## BT_3859 GxGYxY motif-containing protein in Bacteroides thetaiotaomicron

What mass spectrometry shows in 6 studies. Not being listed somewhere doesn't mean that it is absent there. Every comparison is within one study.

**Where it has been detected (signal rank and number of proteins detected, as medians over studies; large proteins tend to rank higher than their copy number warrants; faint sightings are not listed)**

- cultured cells	#1100 of 1800 (2 studies, 940 to 1300)
- cultured cells (Bacteroides thetaiotaomicron with Agathobacter rectalis)	#1400 of 2000 (1 study)

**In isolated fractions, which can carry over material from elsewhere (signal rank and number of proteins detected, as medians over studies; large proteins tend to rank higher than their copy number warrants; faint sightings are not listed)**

- cultured cells, outer membrane vesicles	#110 of 760 (1 study)

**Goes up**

- yeast protein vs glucose as sole carbon source, in Bacteroides thetaiotaomicron VPI-5482 cultures in minimal medium: quantified only in Yeast protein (n=3)
- bamH deletion vs wild type, in total membrane fraction of Bacteroides thetaiotaomicron VPI-5482 cultured anaerobically in rich medium: 1.7× (n=3)
- ppGpp0 in rokA deletion vs rokA deletion alone, in whole cells of Bacteroides thetaiotaomicron VPI-5482: 1.6× (n=5)

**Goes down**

- glucose-6-phosphate dehydrogenase (BT1221) deletion vs wild type, in outer membrane vesicles from cultures of Bacteroides thetaiotaomicron VPI-5482: 4.3× (n=5)
- rokA (glucokinase) deletion vs wild type, in whole cells of Bacteroides thetaiotaomicron VPI-5482: 1.9× (n=5)